Title: Positive-ion lipids of sciatic nerve from BTBR ob/+ mice on control diet

Sciatic nerves were taken from BTBR mice heterozygous for the ob mutation, which disrupts the leptin gene. The mice were fed standard chow until 36 weeks of age. Lipids were measured by reversed-phase LC-MS in positive ion mode.

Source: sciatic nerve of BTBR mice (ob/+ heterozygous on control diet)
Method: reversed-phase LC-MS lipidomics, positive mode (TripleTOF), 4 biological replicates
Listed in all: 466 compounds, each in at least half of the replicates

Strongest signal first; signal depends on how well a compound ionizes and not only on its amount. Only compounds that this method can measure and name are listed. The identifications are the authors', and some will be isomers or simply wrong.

1. TG 54:3
2. TG 50:3
3. TG 52:3
4. TG 54:2
5. TG 52:4
6. TG 50:4
7. TG 52:2
8. TG 50:2
9. TG 48:3
10. TG 54:4
11. SM 42:1
12. PE P-36:2
13. TG 48:2
14. SM 42:2
15. TG 52:5
16. TG 54:5
17. PE P-36:1
18. TG 50:1
19. PS 36:1
20. PC 32:1
21. DG 34:0
22. TG 46:2
23. TG 52:1
24. SM 40:1
25. SM 34:1
26. TG 48:1
27. PC 32:0
28. PE 36:2
29. SM 36:1
30. PE P-34:1
31. PC 36:4
32. SM 38:1
33. TG 50:5
34. DG 38:4
35. SM 35:1
36. PC 38:6
37. TG 54:6
38. TG 56:3
39. TG 46:1
40. SM 42:0
41. TG 46:3
42. PC 36:2
43. TG 52:6
44. PC 42:2
45. SM 40:0
46. PC 38:1
47. PE 34:1
48. PS 36:2
49. TG 53:2
50. MG 16:0
51. PC 41:1
52. TG 53:3
53. PE 44:1
54. LPC 16:0
55. CerP 44:2
56. TG 54:1
57. SM 41:1
58. PE 36:1
59. PE 42:1
60. TG 51:3
61. PS 42:1
62. TG 51:2
63. PE 40:6
64. DG 36:2
65. PC 35:1
66. DG 34:2
67. PC 38:4
68. TG 54:0
69. TG 56:2
70. TG 44:1
71. DG 36:1
72. PS 40:1
73. LPC 18:0
74. LPE 18:1
75. TG 44:2
76. LPC 18:1
77. TG 55:3
78. TG 56:4
79. PE P-38:5
80. PE 38:4
81. TG 48:0
82. PC 42:1
83. PC 33:1
84. SM 38:0
85. PC 40:2
86. TG 52:0
87. PC 31:0
88. DG 36:3
89. PE P-38:4
90. PC 33:2
91. PE 19:1
92. SM 40:2
93. SM 36:0
94. TG 55:2
95. PE 36:3
96. TG 49:3
97. TG 49:2
98. DG 38:0
99. PC 44:4
100. TG 54:7
101. TG 50:0
102. TG 51:1
103. LPC 24:0
104. PS 38:4
105. PE 38:5
106. SM 36:2
107. TG 53:4
108. PE P-34:2
109. TG 51:4
110. PE 34:2
111. TG 53:1
112. TG 46:0
113. TG 56:5
114. PC 40:6
115. PE P-38:6
116. PE 40:1
117. SM 34:0
118. PE 38:6
119. PS 34:1
120. PE P-40:5
121. DG 40:0
122. PE 36:4
123. PE P-40:6
124. SM 41:2
125. PE P-40:4
126. LPE 18:0
127. SM 44:2
128. PC 34:3
129. SM 43:1
130. PC 33:0
131. PC 39:1
132. TG 58:3
133. PS 35:1
134. DG 39:2
135. DG 42:1
136. DG 38:3
137. LPC 17:0
138. DG 32:0
139. PC 32:2
140. TG 42:2
141. TG 49:1
142. DG 36:4
143. DG 34:3
144. PE P-38:1
145. SM 34:2
146. TG 42:1
147. SM 44:1
148. DG 35:0
149. PS 38:3
150. PC 44:2
151. PS 40:6
152. PC 38:2
153. DG 32:2
154. PS 42:2
155. PC 36:5
156. TG 56:6
157. PC 40:1
158. PE 41:1
159. PE P-36:4
160. LPC 22:6
161. MG 18:1
162. PC 37:1
163. LPC 20:3
164. PC 15:0
165. PC 38:3
166. TG 52:7
167. SM 38:2
168. PE 38:1
169. TG 56:7
170. SM 43:2
171. TG 49:4
172. LPC 22:0
173. PC 34:1
174. PC 35:0
175. SM 42:4
176. PC 31:1
177. PE 42:2
178. PE P-40:1
179. PE P-38:2
180. TG 58:2
181. TG 54:8
182. SM 39:1
183. TG 55:4
184. DG 32:1
185. PS 41:1
186. TG 60:4
187. TG 55:1
188. PC 30:1
189. PC 40:5
190. LPE 16:0
191. TG 56:1
192. TG 57:3
193. TG 53:5
194. TG 56:8
195. PC 43:2
196. TG 57:2
197. TG 58:4
198. TG 57:1
199. PC 42:10
200. PS 40:4
201. PS 38:2
202. LPC P-18:0
203. PC 29:0
204. SM 37:1
205. DG 40:1
206. PC 40:4
207. TG 51:5
208. PC 35:2
209. PE P-32:1
210. PC 38:7
211. PE 40:2
212. DG 37:0
213. LPC 20:4
214. PC 41:2
215. MG 20:0
216. PC 40:8
217. PE P-40:2
218. DG 40:4
219. PS 36:3
220. PE 40:5
221. LPC 18:2
222. LPE 22:6
223. PC 35:4
224. PE P-34:0
225. PE 40:4
226. PE P-42:4
227. SM 32:1
228. PE 35:1
229. PC 43:4
230. PS 38:5
231. DG 38:5
232. PS 44:10
233. TG 55:5
234. PS 42:7
235. TG 42:0
236. PE 32:1
237. TG 57:4
238. PE 36:5
239. PE 44:4
240. PE 38:2
241. PS 42:5
242. PC 42:4
243. TG 57:7
244. DG 42:2
245. PC 39:6
246. TG 53:0
247. PC 43:1
248. PC 35:3 or PE 38:3
249. LPC 20:0
250. PS 40:2
251. PC 36:1
252. DG 38:2
253. PC 44:5
254. DG 40:6
255. TG 58:5
256. PC 30:0
257. LPE 24:0
258. LPC 16:1
259. LPE 18:2
260. PS 40:7
261. PC 44:12
262. PC 34:2
263. SM 33:1
264. MG 22:0
265. TG 59:3
266. PE P-18:0
267. PC 28:0
268. TG 53:6
269. PC 37:4
270. LPE 20:4
271. PS 42:3
272. PC 40:3
273. PE P-33:1
274. DG 38:1
275. PC 36:7
276. PE 34:3
277. DG 38:6
278. PC 33:3
279. PC 37:0
280. PS 34:2
281. TG 60:3
282. DG 33:0
283. DG 39:0
284. TG 58:8
285. MG 18:2
286. PC 40:9
287. PC 42:9
288. TG 56:9
289. LPC 23:0
290. PE 35:2
291. DG 41:1
292. PC 39:8
293. LPE 20:0
294. PC 37:2
295. TG 49:0
296. TG 40:0
297. PC 45:4
298. DG 35:1
299. PC 34:4
300. PE 42:3
301. PC 39:3
302. LPC 24:1
303. LPC 15:0
304. PS 44:12
305. DG 42:0
306. TG 58:7
307. LPE 22:0
308. LPC 19:0
309. DG 40:5
310. DG 39:1
311. LPC 25:0
312. PE 21:4
313. TG 55:6
314. LPC 20:1
315. DG 41:0
316. TG 56:0
317. PC 46:4
318. PS 42:9
319. TG 58:9
320. TG 55:0
321. DG 40:2
322. TG 58:6
323. TG 60:2
324. PC 35:5
325. TG 59:2
326. PE P-20:0
327. LPE 22:4
328. DG 37:4
329. DG 30:1
330. PC 38:5
331. PC 42:5
332. MG 21:0
333. LPC 20:2
334. TG 59:4
335. LPC 26:0
336. PC 46:6
337. LPE 16:1
338. DG 37:1
339. DG 42:5
340. PE 40:3
341. DG 30:2
342. TG 51:6
343. PS 44:4
344. PE 42:5
345. PC 42:7
346. PE 17:1
347. PE 23:4
348. LPE 22:1
349. TG 55:7
350. PE 33:1
351. PE 44:3
352. TG 60:5
353. PC 19:1
354. DG 36:5
355. PC 32:3
356. LPC 22:5
357. PS 37:4
358. DG 32:3
359. PE 17:0
360. PC 46:1
361. TG 53:7
362. LPC 14:0
363. TG 58:1
364. DG 35:2
365. TG 58:10
366. PC 42:6
367. PC 39:7
368. LPC 22:1
369. DG 33:1
370. PS 36:4
371. DG 42:4
372. PC 39:5
373. PS 35:2
374. MG 19:0
375. PS 42:0
376. LPE 20:1
377. TG 58:0
378. DG 30:0
379. DG 42:3
380. PC 39:4
381. PS 44:6
382. PE P-32:0
383. PC 38:8
384. LPE 22:5
385. CE 16:0
386. SM 37:2
387. PC 46:7
388. DG 40:7
389. DG 40:3
390. LPE 24:1
391. SM 32:0
392. PC 48:4
393. DG 44:2
394. PE 32:2
395. PE 37:5
396. LPC 22:4
397. TG 57:9
398. PS 40:5
399. LPE 17:0
400. SM 32:2
401. PE 19:2
402. DG 34:4
403. PC P-36:4
404. MG 23:0
405. SM 35:2
406. LPC 18:3
407. PC 32:4
408. LPE 17:1
409. TG 62:3
410. DG 39:4
411. LPE 23:0
412. DG 37:2
413. LPC 21:0
414. TG 58:11
415. SM 40:4
416. TG 61:3
417. PE 34:0
418. DG 44:1
419. PC 17:1
420. LPC 26:1
421. DG 43:1
422. DG 44:4
423. TG 62:2
424. PE P-22:0
425. TG 62:4
426. DG 33:2
427. TG 60:6
428. PC 40:10
429. TG 60:1
430. PS 44:9
431. LPE 24:4
432. PC 30:3
433. PS 33:1
434. CE 18:1
435. LPE 20:2
436. LPE 20:3
437. TG 60:11
438. TG 60:0
439. LPC 20:5
440. DG 40:8
441. DG 32:4
442. TG 61:2
443. SM 31:1
444. PC 30:2
445. MG 20:4
446. PC 45:5
447. PC P-24:0
448. TG 61:4
449. SM 41:4
450. SM 30:1
451. DG 38:7
452. CE 20:3
453. CE 16:1
454. LPC 26:2
455. TG 64:2
456. PS 44:11
457. PE 30:1
458. CE 22:4
459. SM 33:2
460. LPE 14:0
461. DG 29:0
462. TG 62:1
463. PC P-22:0
464. SM 28:1	found in 3 of 4
465. CE 18:2	found in 3 of 4
466. DG 33:3	found in 2 of 4

Triglycerides make up most of the highest-ranked species; they likely come from epineurial adipose tissue included with the nerve. Myelin lipids are represented by very-long-chain sphingomyelins and ethanolamine plasmalogens.